# Os07g0148900 (Photosystem I reaction center subunit psaK, chloroplastic) in Oryza sativa

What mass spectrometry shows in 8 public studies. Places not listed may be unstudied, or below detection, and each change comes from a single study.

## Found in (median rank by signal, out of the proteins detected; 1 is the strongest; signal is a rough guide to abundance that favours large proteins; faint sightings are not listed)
- leaf  no. 240 of 6800 (6 studies, 55 to 3000)
- leaf (Oryza sativa with Schizotetranychus oryzae)  no. 78 of 510 (1 study)
- shoot (Oryza sativa with Rhizoctonia solani)  no. 970 of 4300 (1 study)
- shoot  no. 1000 of 4300 (1 study)
- seedling  no. 2700 of 4200 (1 study)

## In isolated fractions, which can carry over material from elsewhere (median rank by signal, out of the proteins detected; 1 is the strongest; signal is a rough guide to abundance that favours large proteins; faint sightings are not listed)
- shoot, extracellular vesicles (Oryza sativa with Rhizoctonia solani)  no. 270 of 3300 (1 study)
- shoot, extracellular vesicles  no. 340 of 3900 (1 study)

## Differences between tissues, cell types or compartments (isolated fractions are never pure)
- seed vs leaf — Oryza sativa — 32-fold lower (n=3)